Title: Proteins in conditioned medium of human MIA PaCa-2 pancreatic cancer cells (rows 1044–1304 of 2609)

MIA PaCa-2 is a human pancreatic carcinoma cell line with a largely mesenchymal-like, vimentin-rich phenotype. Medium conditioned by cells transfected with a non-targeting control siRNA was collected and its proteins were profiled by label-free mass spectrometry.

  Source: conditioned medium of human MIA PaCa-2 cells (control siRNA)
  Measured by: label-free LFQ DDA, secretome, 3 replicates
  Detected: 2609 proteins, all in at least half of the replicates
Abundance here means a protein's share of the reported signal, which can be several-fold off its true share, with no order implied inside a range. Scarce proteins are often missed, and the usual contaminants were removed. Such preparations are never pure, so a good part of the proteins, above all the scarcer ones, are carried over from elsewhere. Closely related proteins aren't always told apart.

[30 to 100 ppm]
ABCE1 (ATP-binding cassette sub-family E member 1) [P61221]: usual location: cytoplasm and mitochondrion; ACAT1 (Acetyl-CoA acetyltransferase, mitochondrial) [P24752]: usual location: mitochondrion; ACIN1 (Apoptotic chromatin condensation inducer in the nucleus) [Q9UKV3]: usual location: nucleus and nucleoplasm; ACTR1A (Alpha-centractin) [P61163]: usual location: cytoplasm and cytoskeleton; ADAM17 (Disintegrin and metalloproteinase domain-containing protein 17) [P78536]: usual location: cell membrane; ADGRE5 (Adhesion G protein-coupled receptor E5) [P48960]: usual location: cell membrane and secreted; ADI1 (Acireductone dioxygenase) [Q9BV57]: usual location: cytoplasm and nucleus; ADK (Adenosine kinase) [P55263]: usual location: nucleus and cytoplasm; ADSL (Adenylosuccinate lyase) [P30566]; AKR1A1 (Aldo-keto reductase family 1 member A1) [P14550]: usual location: cytoplasm and cytosol.
ANG (Angiogenin) [P03950]: usual location: secreted and nucleus; ANXA6 (Annexin A6) [P08133]: usual location: cytoplasm and melanosome; AP3B1 (AP-3 complex subunit beta-1) [O00203]: usual location: cytoplasmic vesicle and clathrin-coated vesicle membrane; AP3D1 (AP-3 complex subunit delta-1) [O14617]: usual location: cytoplasm and Golgi; APIP (Methylthioribulose-1-phosphate dehydratase) [Q96GX9]: usual location: cytoplasm; ARHGAP1 (Rho GTPase-activating protein 1) [Q07960]: usual location: cytoplasm; ARMT1 (Damage-control phosphatase ARMT1) [Q9H993]; ARPC5 (Actin-related protein 2/3 complex subunit 5) [O15511]: usual location: cytoplasm and cytoskeleton; ARRDC1 (Arrestin domain-containing protein 1) [Q8N5I2]: usual location: cell membrane; ASL (Argininosuccinate lyase) [P04424].
ATOX1 (Copper transport protein ATOX1) [O00244]; ATP1B3 (Sodium/potassium-transporting ATPase subunit beta-3) [P54709]: usual location: apical cell membrane and basolateral cell membrane; ATP6AP1 (V-type proton ATPase subunit S1) [Q15904]: usual location: endoplasmic reticulum and cytoplasmic vesicle; B3GNT2 (N-acetyllactosaminide beta-1,3-N-acetylglucosaminyltransferase 2) [Q9NY97]: usual location: Golgi; B4GALT3 (Beta-1,4-galactosyltransferase 3) [O60512]: usual location: Golgi; BAG6 (Large proline-rich protein BAG6) [P46379]: usual location: cytoplasm and cytosol; BAIAP2L1 (BAR/IMD domain-containing adapter protein 2-like 1) [Q9UHR4]: usual location: cytoplasm and cytoskeleton; BCLAF1 (Bcl-2-associated transcription factor 1) [Q9NYF8]: usual location: cytoplasm and nucleus; BLMH (Bleomycin hydrolase) [Q13867]: usual location: cytoplasm and cytoplasmic granule; BMP1 (Bone morphogenetic protein 1) [P13497]: usual location: Golgi and secreted.
BOLA2 (BolA-like protein 2) [Q9H3K6]: usual location: cytoplasm and nucleus; BPNT2 (Golgi-resident adenosine 3',5'-bisphosphate 3'-phosphatase) [Q9NX62]: usual location: Golgi; BTF3L4 (Transcription factor BTF3 homolog 4) [Q96K17]; C11orf68 (UPF0696 protein C11orf68) [Q9H3H3]; CALD1 (Caldesmon) [Q05682]: usual location: cytoplasm and cytoskeleton; CAP2 (Adenylyl cyclase-associated protein 2) [P40123]: usual location: cell membrane; CAVIN1 (Caveolae-associated protein 1) [Q6NZI2]: usual location: membrane and caveola; CBFB (Core-binding factor subunit beta) [Q13951]: usual location: nucleus; CBR3 (Carbonyl reductase [NADPH] 3) [O75828]: usual location: cytoplasm; CBX5 (Chromobox protein homolog 5) [P45973]: usual location: nucleus and chromosome.
CD320 (CD320 antigen) [Q9NPF0]: usual location: cell membrane; CD59 (CD59 glycoprotein) [P13987]: usual location: cell membrane and secreted; CDC42 (Cell division control protein 42 homolog) [P60953]: usual location: cell membrane and cytoplasm; CDCP1 (CUB domain-containing protein 1) [Q9H5V8]: usual location: cell membrane and secreted; CEP55 (Centrosomal protein of 55 kDa) [Q53EZ4]: usual location: cytoplasm and cytoskeleton; CIT (Citron Rho-interacting kinase) [O14578]: usual location: cytoplasm; CLN5 (Bis(monoacylglycero)phosphate synthase CLN5) [O75503]: usual location: lysosome and membrane; CLTA (Clathrin light chain A) [P09496]: usual location: cytoplasmic vesicle membrane and membrane; COL4A2 (Collagen alpha-2(IV) chain) [P08572]: usual location: secreted and extracellular space; COPS6 (COP9 signalosome complex subunit 6) [Q7L5N1]: usual location: nucleus and cytoplasm.
CPSF6 (Cleavage and polyadenylation specificity factor subunit 6) [Q16630]: usual location: nucleus and nucleoplasm; CRTAP (Cartilage-associated protein) [O75718]: usual location: secreted and extracellular space; CSNK2B (Casein kinase II subunit beta) [P67870]: usual location: nucleus; CSTF1 (Cleavage stimulation factor subunit 1) [Q05048]: usual location: nucleus; CUL9 (Cullin-9) [Q8IWT3]: usual location: cytoplasm; CXCL3 (C-X-C motif chemokine 3) [P19876]: usual location: secreted; DCUN1D1 (DCN1-like protein 1) [Q96GG9]: usual location: nucleus and cytoplasm; DDX3X (ATP-dependent RNA helicase DDX3X) [A0A2R8Y5G6]; DEK (Protein DEK) [P35659]: usual location: nucleus; DNAJC7 (DnaJ homolog subfamily C member 7) [Q99615]: usual location: cytoplasm and nucleus.
DNM2 (Dynamin-2) [P50570]: usual location: cytoplasm and cytoskeleton; DNPEP (Aspartyl aminopeptidase) [Q9ULA0]: usual location: cytoplasm; DNTTIP2 (Deoxynucleotidyltransferase terminal-interacting protein 2) [Q5QJE6]: usual location: nucleus and nucleolus; DOCK11 (Dedicator of cytokinesis protein 11) [Q5JSL3]; DTD1 (D-aminoacyl-tRNA deacylase 1) [Q8TEA8]: usual location: nucleus and cytoplasm; EFNA5 (Ephrin-A5) [P52803]: usual location: cell membrane and membrane; EFNB1 (Ephrin-B1) [P98172]: usual location: cell membrane and membrane raft; EIF3K (Eukaryotic translation initiation factor 3 subunit K) [Q9UBQ5]: usual location: nucleus and cytoplasm; EIF4G2 (Eukaryotic translation initiation factor 4 gamma 2) [P78344]; EIF4H (Eukaryotic translation initiation factor 4H) [Q15056]: usual location: cytoplasm and perinuclear region.
ENSA (Alpha-endosulfine) [O43768]: usual location: cytoplasm; ENTPD6 (Ectonucleoside triphosphate diphosphohydrolase 6) [O75354]: usual location: Golgi and secreted; EPB41L2 (Band 4.1-like protein 2) [O43491]: usual location: cytoplasm and cytoskeleton; EPDR1 (Mammalian ependymin-related protein 1) [Q9UM22]: usual location: lysosome and secreted; EPHB4 (Ephrin type-B receptor 4) [P54760]: usual location: cell membrane; ERP29 (Endoplasmic reticulum resident protein 29) [P30040]: usual location: endoplasmic reticulum and melanosome; EXOSC2 (Exosome complex component RRP4) [Q13868]: usual location: cytoplasm and nucleus; EXOSC7 (Exosome complex component RRP42) [Q15024]: usual location: nucleus and nucleolus; FAF1 (FAS-associated factor 1) [Q9UNN5]: usual location: nucleus; FAM50A (Protein FAM50A) [Q14320]: usual location: nucleus.
FEN1 (Flap endonuclease 1) [P39748]: usual location: nucleus and nucleolus; FLII (Protein flightless-1 homolog) [Q13045]: usual location: nucleus and cytoplasm; FSTL3 (Follistatin-related protein 3) [O95633]: usual location: secreted and nucleus; GALNT10 (Polypeptide N-acetylgalactosaminyltransferase 10) [Q86SR1]: usual location: Golgi; GAS1 (Growth arrest-specific protein 1) [P54826]: usual location: cell membrane; GATD3 (Glutamine amidotransferase-like class 1 domain-containing protein 3, mitochondrial) [P0DPI2]: usual location: mitochondrion; GOLGB1 (Golgin subfamily B member 1) [Q14789]: usual location: Golgi; GRHPR (Glyoxylate reductase/hydroxypyruvate reductase) [Q9UBQ7]; GTF2F1 (General transcription factor IIF subunit 1) [P35269]: usual location: nucleus; GTF2I (General transcription factor II-I) [P78347]: usual location: cytoplasm and nucleus.
GYG1 (Glycogenin-1) [P46976]: usual location: cytoplasm and nucleus; HDGFL2 (Hepatoma-derived growth factor-related protein 2) [Q7Z4V5]: usual location: nucleus and cytoplasm; HDLBP (Vigilin) [Q00341]: usual location: cytoplasm and nucleus; HEBP1 (Heme-binding protein 1) [Q9NRV9]: usual location: cytoplasm; HEBP2 (Heme-binding protein 2) [Q9Y5Z4]: usual location: cytoplasm and mitochondrion; HK1 (Hexokinase-1) [P19367]: usual location: mitochondrion and cytoplasm; HK2 (Hexokinase-2) [P52789]: usual location: mitochondrion and cytoplasm; HMBS (Porphobilinogen deaminase) [P08397]: usual location: cytoplasm and cytosol; HSBP1 (Heat shock factor-binding protein 1) [O75506]: usual location: nucleus; HSPBP1 (Hsp70-binding protein 1) [Q9NZL4].
IFT25 (Intraflagellar transport protein 25 homolog) [Q9Y547]: usual location: cell projection and cilium; IL27RA (Interleukin-27 receptor subunit alpha) [Q6UWB1]: usual location: membrane; IMPA1 (Inositol monophosphatase 1) [P29218]: usual location: cytoplasm; IST1 (IST1 homolog) [P53990]: usual location: cytoplasmic vesicle and cytoplasm; JAG1 (Protein jagged-1) [P78504]: usual location: membrane and cell membrane; KPNA3 (Importin subunit alpha-4) [O00505]: usual location: cytoplasm and nucleus; LACTB2 (Endoribonuclease LACTB2) [Q53H82]: usual location: mitochondrion; LAP3 (Cytosol aminopeptidase) [P28838]: usual location: cytoplasm; LARP1 (La-related protein 1) [Q6PKG0]: usual location: cytoplasm and cytoplasmic granule; LIF (Leukemia inhibitory factor) [P15018]: usual location: secreted.
LIMA1 (LIM domain and actin-binding protein 1) [Q9UHB6]: usual location: cytoplasm and cell junction; LMAN1 (Protein ERGIC-53) [P49257]: usual location: endoplasmic reticulum and Golgi; LUC7L3 (Luc7-like protein 3) [O95232]: usual location: nucleus; LYPLA1 (Acyl-protein thioesterase 1) [O75608]: usual location: cytoplasm and cell membrane; MANF (Mesencephalic astrocyte-derived neurotrophic factor) [P55145]: usual location: secreted and endoplasmic reticulum; MARS1 (Methionine--tRNA ligase, cytoplasmic) [P56192]: usual location: cytoplasm and cytosol; MCM5 (DNA replication licensing factor MCM5) [P33992]: usual location: nucleus and chromosome; MCM7 (DNA replication licensing factor MCM7) [P33993]: usual location: nucleus and chromosome; MCTS1/MCTS2 (Malignant T-cell-amplified sequence 1) [Q9ULC4]: usual location: cytoplasm; ME1 (NADP-dependent malic enzyme) [P48163]: usual location: cytoplasm.
MIA3 (Transport and Golgi organization protein 1 homolog) [Q5JRA6]: usual location: endoplasmic reticulum; MKI67 (Proliferation marker protein Ki-67) [P46013]: usual location: chromosome and nucleus; MVP (Major vault protein) [Q14764]: usual location: cytoplasm and nucleus; NAA50 (N-alpha-acetyltransferase 50) [Q9GZZ1]: usual location: cytoplasm and nucleus; NAP1L4 (Nucleosome assembly protein 1-like 4) [Q99733]: usual location: nucleus and cytoplasm; NCBP1 (Nuclear cap-binding protein subunit 1) [Q09161]: usual location: nucleus and cytoplasm; NCKAP1 (Nck-associated protein 1) [Q9Y2A7]: usual location: cell membrane and cell projection; NECTIN2 (Nectin-2) [Q92692]: usual location: cell membrane; NOP56 (Nucleolar protein 56) [O00567]: usual location: nucleus and nucleolus; NOTCH1 (Neurogenic locus notch homolog protein 1) [P46531]: usual location: cell membrane and late endosome membrane.
NOTCH2 (Neurogenic locus notch homolog protein 2) [Q04721]: usual location: cell membrane and nucleus; NPM3 (Nucleoplasmin-3) [O75607]: usual location: nucleus and nucleolus; NT5DC1 (5'-nucleotidase domain-containing protein 1) [Q5TFE4]; OGFOD1 (Prolyl 3-hydroxylase OGFOD1) [Q8N543]: usual location: cytoplasm and nucleus; PBK (Lymphokine-activated killer T-cell-originated protein kinase) [Q96KB5]; PCYT1A (Choline-phosphate cytidylyltransferase A) [P49585]: usual location: cytoplasm and cytosol; PDLIM7 (PDZ and LIM domain protein 7) [Q9NR12]: usual location: cytoplasm and cytoskeleton; PFDN6 (Prefoldin subunit 6) [O15212]; PFKL (ATP-dependent 6-phosphofructokinase, liver type) [P17858]: usual location: cytoplasm; PFKM (ATP-dependent 6-phosphofructokinase, muscle type) [P08237]: usual location: cytoplasm.
PGM1 (Phosphoglucomutase-1) [P36871]: usual location: cytoplasm; PHF5A (PHD finger-like domain-containing protein 5A) [Q7RTV0]: usual location: nucleus; PICALM (Phosphatidylinositol-binding clathrin assembly protein) [Q13492]: usual location: cell membrane and membrane; PLCB3 (1-phosphatidylinositol 4,5-bisphosphate phosphodiesterase beta-3) [Q01970]: usual location: cytoplasm and membrane; PLD3 (5'-3' exonuclease PLD3) [Q8IV08]: usual location: endoplasmic reticulum and lysosome; PLRG1 (Pleiotropic regulator 1) [O43660]: usual location: nucleus; PLXND1 (Plexin-D1) [Q9Y4D7]: usual location: cell membrane and cell projection; PPID (Peptidyl-prolyl cis-trans isomerase D) [Q08752]: usual location: cytoplasm and nucleus; PPIF (Peptidyl-prolyl cis-trans isomerase F, mitochondrial) [P30405]: usual location: mitochondrion; PPIL1 (Peptidyl-prolyl cis-trans isomerase-like 1) [Q9Y3C6]: usual location: nucleus.
PPM1F (Protein phosphatase 1F) [P49593]; PPME1 (Protein phosphatase methylesterase 1) [Q9Y570]; PPP1R7 (Protein phosphatase 1 regulatory subunit 7) [Q15435]: usual location: nucleus; PPP2R5D (Serine/threonine-protein phosphatase 2A 56 kDa regulatory subunit delta isoform) [Q14738]: usual location: cytoplasm and nucleus; PRDX5 (Peroxiredoxin-5, mitochondrial) [P30044]: usual location: mitochondrion and cytoplasm; PRKAR2A (cAMP-dependent protein kinase type II-alpha regulatory subunit) [P13861]: usual location: cytoplasm and cell membrane; PRMT5 (Protein arginine N-methyltransferase 5) [O14744]: usual location: cytoplasm and nucleus; PROS1 (Vitamin K-dependent protein S) [P07225]: usual location: secreted; PRPF40A (Pre-mRNA-processing factor 40 homolog A) [O75400]: usual location: nucleus; PSMD10 (26S proteasome non-ATPase regulatory subunit 10) [O75832]: usual location: cytoplasm and nucleus.
PSMD14 (26S proteasome non-ATPase regulatory subunit 14) [O00487]; PSMG1 (Proteasome assembly chaperone 1) [O95456]: usual location: cytoplasm and endoplasmic reticulum; PWP1 (Periodic tryptophan protein 1 homolog) [Q13610]: usual location: nucleus and nucleolus; QDPR (Dihydropteridine reductase) [P09417]; RAB5C (Ras-related protein Rab-5C) [P51148]: usual location: cell membrane and early endosome membrane; RAB6A (Ras-related protein Rab-6A) [P20340]: usual location: Golgi and cytoplasmic vesicle; RAD23A (UV excision repair protein RAD23 homolog A) [P54725]: usual location: nucleus; RAD50 (DNA repair protein RAD50) [Q92878]: usual location: nucleus and chromosome; RANBP2 (E3 SUMO-protein ligase RanBP2) [P49792]: usual location: nucleus and nuclear pore complex; RAP1B/RAP1BL (Ras-related protein Rap-1b) [P61224]: usual location: cell membrane and cytoplasm.
RAP1GDS1 (Rap1 GTPase-GDP dissociation stimulator 1) [P52306]: usual location: cytoplasm and cytosol; RAP2B (Ras-related protein Rap-2b) [P61225]: usual location: recycling endosome membrane; RBM10 (RNA-binding protein 10) [P98175]: usual location: nucleus; RBM25 (RNA-binding protein 25) [P49756]: usual location: nucleus and cytoplasm; RELA (RELA protein) [Q2TAM5]; ROCK1 (Rho-associated protein kinase 1) [Q13464]: usual location: cytoplasm and cytoskeleton; ROCK2 (Rho-associated protein kinase 2) [O75116]: usual location: cytoplasm and cell membrane; RPA2 (Replication protein A 32 kDa subunit) [P15927]: usual location: nucleus and pml body; RPE/RPEL1 (Ribulose-phosphate 3-epimerase) [Q96AT9]; RPL11 (Large ribosomal subunit protein uL5) [P62913]: usual location: nucleus and nucleolus.
RPL18 (Large ribosomal subunit protein eL18) [Q07020]: usual location: cytoplasm and cytosol; RPL18A (Large ribosomal subunit protein eL20) [Q02543]: usual location: cytoplasm; RPL22 (Large ribosomal subunit protein eL22) [P35268]: usual location: cytoplasm; RPL23 (Large ribosomal subunit protein uL14) [P62829]: usual location: cytoplasm; RPL27 (Large ribosomal subunit protein eL27) [P61353]: usual location: cytoplasm and cytosol; RPL35 (Large ribosomal subunit protein uL29) [P42766]: usual location: cytoplasm; RPRD1B (Regulation of nuclear pre-mRNA domain-containing protein 1B) [Q9NQG5]: usual location: nucleus; RPS10-NUDT3 (Small ribosomal subunit protein eS10) [A0A1W2PQS6]; RPS15 (Small ribosomal subunit protein uS19) [P62841]: usual location: cytoplasm; RPS16 (Small ribosomal subunit protein uS9) [P62249]: usual location: cytoplasm and nucleus.
RPS23 (Small ribosomal subunit protein uS12) [P62266]: usual location: cytoplasm and cytosol; RPS26/RPS26P11 (Small ribosomal subunit protein eS26) [P62854]: usual location: cytoplasm and cytosol; RPS4X (Small ribosomal subunit protein eS4, X isoform) [P62701]: usual location: cytoplasm and nucleus; RPS5 (Small ribosomal subunit protein uS7) [P46782]: usual location: cytoplasm and nucleus; RRM1 (Ribonucleoside-diphosphate reductase large subunit) [P23921]: usual location: cytoplasm; RRP9 (U3 small nucleolar RNA-interacting protein 2) [O43818]: usual location: nucleus and nucleolus; RSL1D1 (Ribosomal L1 domain-containing protein 1) [O76021]: usual location: nucleus and nucleolus; RTCB (RNA-splicing ligase RtcB homolog) [Q9Y3I0]: usual location: nucleus and cytoplasm; RTN4R (Reticulon-4 receptor) [Q9BZR6]: usual location: cell membrane and membrane raft; SAMHD1 (Deoxynucleoside triphosphate triphosphohydrolase SAMHD1) [Q9Y3Z3]: usual location: nucleus and chromosome.
SART3 (Spliceosome associated factor 3, U4/U6 recycling protein) [Q15020]: usual location: nucleus and nucleoplasm; SEC13 (Protein SEC13 homolog) [P55735]: usual location: cytoplasmic vesicle and copii-coated vesicle membrane; SEC23IP (SEC23-interacting protein) [Q9Y6Y8]: usual location: cytoplasmic vesicle and copii-coated vesicle membrane; SEC31A (Protein transport protein Sec31A) [O94979]: usual location: cytoplasm and cytoplasmic vesicle; SEMA7A (Semaphorin-7A) [O75326]: usual location: cell membrane; SEPTIN10 (Septin-10) [Q9P0V9]: usual location: cytoplasm and cytoskeleton; SEPTIN9 (Septin-9) [Q9UHD8]: usual location: cytoplasm and cytoskeleton; SERPINB8 (Serpin B8) [P50452]: usual location: cytoplasm; SEZ6L2 (Seizure 6-like protein 2) [Q6UXD5]: usual location: cell membrane and endoplasmic reticulum; SF3B5 (Splicing factor 3B subunit 5) [Q9BWJ5]: usual location: nucleus.
SIL1 (Nucleotide exchange factor SIL1) [Q9H173]: usual location: endoplasmic reticulum; SLC38A2 (Sodium-coupled neutral amino acid symporter 2) [Q96QD8]: usual location: cell membrane; SLC39A14 (Metal cation symporter ZIP14) [Q15043]: usual location: cell membrane and apical cell membrane; SMARCA1 (SWI/SNF-related matrix-associated actin-dependent regulator of chromatin subfamily A member 1) [P28370]: usual location: nucleus and chromosome; SMC4 (Structural maintenance of chromosomes protein 4) [Q9NTJ3]: usual location: nucleus and cytoplasm; SMU1 (WD40 repeat-containing protein SMU1) [Q2TAY7]: usual location: cytoplasm and nucleus; SNRNP70 (U1 small nuclear ribonucleoprotein 70 kDa) [P08621]: usual location: nucleus and nucleoplasm; SNRPB2 (U2 small nuclear ribonucleoprotein B'') [P08579]: usual location: nucleus; SNRPD1 (Small nuclear ribonucleoprotein Sm D1) [P62314]: usual location: cytoplasm and cytosol; SNRPE (Small nuclear ribonucleoprotein E) [P62304]: usual location: cytoplasm and cytosol.
SRRM1 (Serine/arginine repetitive matrix protein 1) [Q8IYB3]: usual location: nucleus; SRRM2 (Serine/arginine repetitive matrix protein 2) [Q9UQ35]: usual location: nucleus; SRSF6 (Serine/arginine-rich splicing factor 6) [Q13247]: usual location: nucleus; SSBP1 (Single-stranded DNA-binding protein, mitochondrial) [Q04837]: usual location: mitochondrion; SUGT1 (Protein SGT1 homolog) [Q9Y2Z0]: usual location: cytoplasm and nucleus; SWAP70 (Switch-associated protein 70) [Q9UH65]: usual location: cytoplasm and cell membrane; TAF15 (TATA-binding protein-associated factor 2N) [Q92804]: usual location: nucleus and cytoplasm; TCEA1 (Transcription elongation factor A protein 1) [P23193]: usual location: nucleus; TCN1 (Transcobalamin-1) [P20061]: usual location: secreted; TIAL1 (Nucleolysin TIAR) [Q01085]: usual location: nucleus and cytoplasm.
TJP1 (Tight junction protein 1) [Q07157]: usual location: cell membrane and cell junction; TMA7/TMA7B (Translation machinery-associated protein 7) [Q9Y2S6]; TMEM132A (Transmembrane protein 132A) [Q24JP5]: usual location: Golgi and endoplasmic reticulum; TMOD3 (Tropomodulin-3) [Q9NYL9]: usual location: cytoplasm and cytoskeleton; TOP2A (DNA topoisomerase 2-alpha) [P11388]: usual location: cytoplasm and nucleus; TOR1B (Torsin-1B) [O14657]: usual location: endoplasmic reticulum and nucleus; TP53I3 (Quinone oxidoreductase PIG3) [Q53FA7]; TRA2B (Transformer-2 protein homolog beta) [P62995]: usual location: nucleus; TRIP12 (E3 ubiquitin-protein ligase TRIP12) [Q14669]: usual location: nucleus and nucleoplasm; TRMT112 (Multifunctional methyltransferase subunit TRM112-like protein) [Q9UI30]: usual location: nucleus and nucleoplasm.
TTLL12 (Tubulin--tyrosine ligase-like protein 12) [Q14166]: usual location: cytoplasm and midbody; TUFM (Elongation factor Tu, mitochondrial) [P49411]: usual location: mitochondrion; UBE2D3/UBE2D2 (Ubiquitin-conjugating enzyme E2 D3) [P61077]: usual location: cell membrane and endosome membrane; UBE2Z (Ubiquitin-conjugating enzyme E2 Z) [Q9H832]: usual location: cytoplasm and nucleus; UBXN7 (UBX domain-containing protein 7) [O94888]: usual location: nucleus; UCHL3 (Ubiquitin carboxyl-terminal hydrolase isozyme L3) [P15374]: usual location: cytoplasm; UCHL5 (Ubiquitin carboxyl-terminal hydrolase isozyme L5) [Q9Y5K5]: usual location: cytoplasm and nucleus; UFD1 (Ubiquitin recognition factor in ER-associated degradation protein 1) [Q92890]: usual location: nucleus and cytoplasm; UROD (Uroporphyrinogen decarboxylase) [P06132]: usual location: cytoplasm and cytosol; USP39 (Ubiquitin carboxyl-terminal hydrolase 39) [Q53GS9]: usual location: nucleus.
VAPB (Vesicle-associated membrane protein-associated protein B/C) [O95292]: usual location: endoplasmic reticulum; VARS1 (Valine--tRNA ligase) [P26640]; VEGFA (Vascular endothelial growth factor A, long form) [P15692]: usual location: cytoplasm and nucleus; VPS28 (Vacuolar protein sorting-associated protein 28 homolog) [Q9UK41]: usual location: cell membrane and late endosome membrane; VTA1 (Vacuolar protein sorting-associated protein VTA1 homolog) [Q9NP79]: usual location: cytoplasm and endosome membrane; WDR5 (WD repeat-containing protein 5) [P61964]: usual location: nucleus; WDR77 (Methylosome protein WDR77) [Q9BQA1]: usual location: nucleus and cytoplasm; XPNPEP1 (Xaa-Pro aminopeptidase 1) [Q9NQW7]: usual location: cytoplasm and cytosol; XYLT2 (Xylosyltransferase 2) [Q9H1B5]: usual location: Golgi and secreted; ZC3H18 (Zinc finger CCCH domain-containing protein 18) [Q86VM9]: usual location: nucleus.
ZPR1 (Zinc finger protein ZPR1) [O75312]: usual location: nucleus and nucleolus.